SMIM12 Small integral membrane protein 12, Sus scrofa

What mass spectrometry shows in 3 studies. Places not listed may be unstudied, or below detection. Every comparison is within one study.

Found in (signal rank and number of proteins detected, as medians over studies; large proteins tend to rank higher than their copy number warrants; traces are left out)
• anterior pituitary cells [no. 3600 of 6400 (1 study)]
• pancreatic ductal organoids [no. 5700 of 8300 (1 study)]

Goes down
• backfat of Ningxiang barrow pigs | 360 days vs 60 days of age | 1.3-fold (n=3)